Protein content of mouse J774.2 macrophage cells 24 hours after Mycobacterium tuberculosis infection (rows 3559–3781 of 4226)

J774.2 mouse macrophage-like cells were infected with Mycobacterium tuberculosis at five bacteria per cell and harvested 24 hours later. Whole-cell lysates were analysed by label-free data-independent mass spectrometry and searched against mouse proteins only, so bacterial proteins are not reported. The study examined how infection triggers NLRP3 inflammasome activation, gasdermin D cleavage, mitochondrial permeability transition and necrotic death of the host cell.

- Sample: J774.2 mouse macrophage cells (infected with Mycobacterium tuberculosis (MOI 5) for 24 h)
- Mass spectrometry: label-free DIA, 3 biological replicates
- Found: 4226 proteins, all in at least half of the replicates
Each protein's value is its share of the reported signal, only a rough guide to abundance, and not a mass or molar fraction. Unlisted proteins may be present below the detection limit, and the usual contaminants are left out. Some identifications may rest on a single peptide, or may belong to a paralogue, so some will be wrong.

gene,name,share (ppm)
Cdc23,Cell division cycle protein 23 homolog,14
Clybl,"Citramalyl-CoA lyase, mitochondrial",14
Herc6,E3 ISG15--protein ligase Herc6,14
Rabl6,Rab-like protein 6,14
Snx8,Sorting nexin-8,14
Pank3,Pantothenate kinase 3,14
Anapc1,Anaphase-promoting complex subunit 1,14
Cpt2,"Carnitine O-palmitoyltransferase 2, mitochondrial",14
Sdhaf2,"Succinate dehydrogenase assembly factor 2, mitochondrial",14
Mepce,7SK snRNA methylphosphate capping enzyme,14
Cdc42se2,CDC42 small effector protein 2,14
Mrrf,"Ribosome-recycling factor, mitochondrial",14
Mtmr2,"Phosphatidylinositol-3,5-bisphosphate 3-phosphatase MTMR2",14
Rabggtb,Geranylgeranyl transferase type-2 subunit beta,14
Pmf1,Polyamine-modulated factor 1,14
Ctnna1,Catenin alpha-1,14
Utp15,U3 small nucleolar RNA-associated protein 15 homolog,14
Cog3,Conserved oligomeric Golgi complex subunit 3,14
Nop9,Nucleolar protein 9,14
Retreg1,Reticulophagy regulator 1,14
Rassf2,Ras association domain-containing protein 2,14
Ints9,Integrator complex subunit 9,14
Hars2,"Histidine--tRNA ligase, mitochondrial",14
Cog4,Conserved oligomeric Golgi complex subunit 4,14
Txnip,Thioredoxin-interacting protein,14
Cpeb4,Cytoplasmic polyadenylation element-binding protein 4,14
Parvb,Beta-parvin,14
Asf1a,Histone chaperone ASF1A,14
Kansl2,KAT8 regulatory NSL complex subunit 2,14
Cpne8,Copine-8,14
Tdrd7,Tudor domain-containing protein 7,14
Cfap36,Cilia- and flagella-associated protein 36,14
Gpr108,Protein GPR108,14
Dido1,Death-inducer obliterator 1,14
Npc1,NPC intracellular cholesterol transporter 1,14
Taf9,Transcription initiation factor TFIID subunit 9,14
Kntc1,Kinetochore-associated protein 1,14
Tmem168,Transmembrane protein 168,14
Dnajc21,DnaJ homolog subfamily C member 21,14
Tab1,TGF-beta-activated kinase 1 and MAP3K7-binding protein 1,14
Ubxn6,UBX domain-containing protein 6,13
Tradd,Tumor necrosis factor receptor type 1-associated DEATH domain protein,13
Pml,Protein PML,13
Hbs1l,HBS1-like protein,13
Sema4d,Semaphorin-4D,13
Dnajc17,DnaJ homolog subfamily C member 17,13
Pigu,GPI-anchor transamidase component PIGU,13
Saal1,Protein SAAL1,13
Ddx31,ATP-dependent DNA helicase DDX31,13
Zc3h4,Zinc finger CCCH domain-containing protein 4,13
Tfdp1,Transcription factor Dp-1,13
Nemf,Ribosome quality control complex subunit NEMF,13
Stat6,Signal transducer and transcription activator 6,13
Ktn1,Kinectin,13
Mrpl10,Large ribosomal subunit protein uL10m,13
Trir,Telomerase RNA component interacting RNase,13
Slc39a7,Zinc transporter SLC39A7,13
Pgam5,"Serine/threonine-protein phosphatase PGAM5, mitochondrial",13
Erlec1,Endoplasmic reticulum lectin 1,13
Apaf1,Apoptotic protease-activating factor 1,13
Htra2,"Serine protease HTRA2, mitochondrial",13
Taf10,Transcription initiation factor TFIID subunit 10,13
Cog2,Conserved oligomeric Golgi complex subunit 2,13
Atxn3,Ataxin-3,13
Mbnl3,Muscleblind-like protein 3,13
Samsn1,SAM domain-containing protein SAMSN-1,13
Polb,DNA polymerase beta,13
Plk1,Serine/threonine-protein kinase PLK1,13
Ero1b,ERO1-like protein beta,13
Atp5mc2/Atp5mc3/Atp5mc1,"ATP synthase F(0) complex subunit C2, mitochondrial",13
Eif4e3,Eukaryotic translation initiation factor 4E type 3,13
Aak1,AP2-associated protein kinase 1,13
Tbrg4,FAST kinase domain-containing protein 4,13
Urm1,Ubiquitin-related modifier 1,13
Ube2g2,Ubiquitin-conjugating enzyme E2 G2,13
Exoc3,Exocyst complex component 3,13
Exoc1,Exocyst complex component 1,13
Ppie,Peptidyl-prolyl cis-trans isomerase E,13
Atp6v0a1,V-type proton ATPase 116 kDa subunit a 1,13
Ryr3/Ryr2,Ryanodine receptor 3,13
Ptgr2,Prostaglandin reductase 2,13
Kcmf1,E3 ubiquitin-protein ligase KCMF1,13
Orc2,Origin recognition complex subunit 2,13
Rmdn3,Regulator of microtubule dynamics protein 3,13
Otud7b,OTU domain-containing protein 7B,13
Pus1,Pseudouridylate synthase 1 homolog,13
Pias1/Pias2,E3 SUMO-protein ligase PIAS1,13
Wdr75,WD repeat-containing protein 75,13
Sash1,SAM and SH3 domain-containing protein 1,13
Dbr1,Lariat debranching enzyme,13
Fcf1,rRNA-processing protein FCF1 homolog,13
Ppp1r21,Protein phosphatase 1 regulatory subunit 21,13
Clasp1,CLIP-associating protein 1,13
Rpf1,Ribosome production factor 1,13
Pdk3,"[Pyruvate dehydrogenase (acetyl-transferring)] kinase isozyme 3, mitochondrial",13
Lamc1,Laminin subunit gamma-1,13
Rmdn2,Regulator of microtubule dynamics protein 2,12
Akap13,A-kinase anchor protein 13,12
Q6PIU9,Uncharacterized protein FLJ45252 homolog,12
Ate1,Arginyl-tRNA--protein transferase 1,12
Prune1,Exopolyphosphatase PRUNE1,12
Smc5,Structural maintenance of chromosomes protein 5,12
Anapc4,Anaphase-promoting complex subunit 4,12
Ppp1r9b,Neurabin-2,12
Eipr1,EARP and GARP complex-interacting protein 1,12
Dtd2,D-aminoacyl-tRNA deacylase 2,12
Slc11a2,Natural resistance-associated macrophage protein 2,12
Phf11a,PHD finger protein 11A,12
Yipf5,Protein YIPF5,12
Atp1a3,Sodium/potassium-transporting ATPase subunit alpha-3,12
Nudt16l1,Tudor-interacting repair regulator protein,12
Mrps16,Small ribosomal subunit protein bS16m,12
Top2b,DNA topoisomerase 2-beta,12
Wdr33,pre-mRNA 3' end processing protein WDR33,12
Ptpn23,Tyrosine-protein phosphatase non-receptor type 23,12
Gins2,DNA replication complex GINS protein PSF2,12
Osbpl9,Oxysterol-binding protein-related protein 9,12
Smg8,Nonsense-mediated mRNA decay factor SMG8,12
Dtymk,Thymidylate kinase,12
Zwilch,Protein zwilch homolog,12
Tk1,"Thymidine kinase, cytosolic",12
Pclaf,PCNA-associated factor,12
Ubl7,Ubiquitin-like protein 7,12
Mrpl51,Large ribosomal subunit protein mL51,12
Ppfibp2,Liprin-beta-2,12
Spc24,Kinetochore protein Spc24,12
H3c2,Histone H3.2,12
Cdc34,Ubiquitin-conjugating enzyme E2 R1,12
Fam107b,Protein FAM107B,12
Chek1,Serine/threonine-protein kinase Chk1,12
Snx24,Sorting nexin-24,12
Frmd8,FERM domain-containing protein 8,12
Dph2,2-(3-amino-3-carboxypropyl)histidine synthase subunit 2,12
Esyt2,Extended synaptotagmin-2,12
Heatr5b,HEAT repeat-containing protein 5B,12
Sco1,"Protein SCO1 homolog, mitochondrial",12
Acsf2,"Medium-chain acyl-CoA ligase ACSF2, mitochondrial",12
Stau1,Double-stranded RNA-binding protein Staufen homolog 1,12
Phyh,"Phytanoyl-CoA dioxygenase, peroxisomal",12
Rmnd5a,E3 ubiquitin-protein ligase RMND5A,12
Ccdc12,Coiled-coil domain-containing protein 12,12
Ppil2,RING-type E3 ubiquitin-protein ligase PPIL2,12
Ppm1b,Protein phosphatase 1B,12
Ssna1,Microtubule nucleation factor SSNA1,12
Stx16,Syntaxin-16,12
Ano10,Anoctamin-10,12
Uap1,UDP-N-acetylhexosamine pyrophosphorylase,12
Tbrg1,Transforming growth factor beta regulator 1,12
Abhd14b,Putative protein-lysine deacylase ABHD14B,12
Lmbrd1,Lysosomal cobalamin transport escort protein LMBD1,11
Zfp36l2,mRNA decay activator protein ZFP36L2,11
Acox3,Peroxisomal acyl-coenzyme A oxidase 3,11
Maea,E3 ubiquitin-protein transferase MAEA,11
Ppp1r12c,Protein phosphatase 1 regulatory subunit 12C,11
Lgals9,Galectin-9,11
Elp5,Elongator complex protein 5,11
Cds2,Phosphatidate cytidylyltransferase 2,11
Slc7a6,Y+L amino acid transporter 2,11
Ipo11,Importin-11,11
Poglut2,Protein O-glucosyltransferase 2,11
Macrod1,ADP-ribose glycohydrolase MACROD1,11
Csf2ra,Granulocyte-macrophage colony-stimulating factor receptor subunit alpha,11
Galns,N-acetylgalactosamine-6-sulfatase,11
Mindy3,Ubiquitin carboxyl-terminal hydrolase MINDY-3,11
Maip1,"m-AAA protease-interacting protein 1, mitochondrial",11
Parp4,Protein mono-ADP-ribosyltransferase PARP4,11
Xrcc1,DNA repair protein XRCC1,11
Ppp4r3b,Serine/threonine-protein phosphatase 4 regulatory subunit 3B,11
Fnbp1l,Formin-binding protein 1-like,11
Lpp,Lipoma-preferred partner homolog,11
Flot2,Flotillin-2,11
Ankrd44,Serine/threonine-protein phosphatase 6 regulatory ankyrin repeat subunit B,11
Rnf149,E3 ubiquitin-protein ligase RNF149,11
Prcp,Lysosomal Pro-X carboxypeptidase,11
Scyl2,SCY1-like protein 2,11
Fam111a,Serine protease FAM111A,11
Proser1,Proline and serine-rich protein 1,11
Tmem209,Transmembrane protein 209,11
Dph6,Diphthine--ammonia ligase,11
Znf512,Zinc finger protein 512,11
Uros,Uroporphyrinogen-III synthase,11
Dgcr8,Microprocessor complex subunit DGCR8,11
Ndc80,Kinetochore protein NDC80 homolog,11
Q8K039,Uncharacterized protein KIAA1143 homolog,11
Nadk2,"NAD kinase 2, mitochondrial",11
Tbcel,Tubulin-specific chaperone cofactor E-like protein,11
Cnot10,CCR4-NOT transcription complex subunit 10,11
Pdlim2,PDZ and LIM domain protein 2,11
Tipin,TIMELESS-interacting protein,11
Ascc1,Activating signal cointegrator 1 complex subunit 1,11
Cog8,Conserved oligomeric Golgi complex subunit 8,11
Plscr1,Phospholipid scramblase 1,11
Mau2,MAU2 chromatid cohesion factor homolog,11
Lemd3,Inner nuclear membrane protein Man1,11
Nfatc2ip,NFATC2-interacting protein,11
Supv3l1,"ATP-dependent RNA helicase SUPV3L1, mitochondrial",11
Slc1a4,Neutral amino acid transporter A,11
Gtf2e2,General transcription factor IIE subunit 2,11
Fhod1,FH1/FH2 domain-containing protein 1,11
Smim11,Small integral membrane protein 11,10
Rbm38,RNA-binding protein 38,10
Ech1,"Delta(3,5)-Delta(2,4)-dienoyl-CoA isomerase, mitochondrial",10
Patl1,Protein PAT1 homolog 1,10
Acyp1,Acylphosphatase-1,10
Cdkn1b,Cyclin-dependent kinase inhibitor 1B,10
Rars2,"Probable arginine--tRNA ligase, mitochondrial",10
Cox20,"Cytochrome c oxidase assembly protein COX20, mitochondrial",10
Timm10b,Mitochondrial import inner membrane translocase subunit Tim10 B,10
Auh,"Methylglutaconyl-CoA hydratase, mitochondrial",10
Tm9sf1,Transmembrane 9 superfamily member 1,10
Diaph2,Protein diaphanous homolog 2,10
Tor2a,Prosalusin,10
Sike1,Suppressor of IKBKE 1,10
Rundc3b,RUN domain-containing protein 3B,10
Clk3,Dual specificity protein kinase CLK3,10
Adam10,Disintegrin and metalloproteinase domain-containing protein 10,10
Fadd,FAS-associated death domain protein,10
Chm,Rab proteins geranylgeranyltransferase component A 1,10
Parp2,Poly [ADP-ribose] polymerase 2,10
Shcbp1,SHC SH2 domain-binding protein 1,10
Txnrd2,"Thioredoxin reductase 2, mitochondrial",10
Bag5,BAG family molecular chaperone regulator 5,10
Mrpl38,Large ribosomal subunit protein mL38,10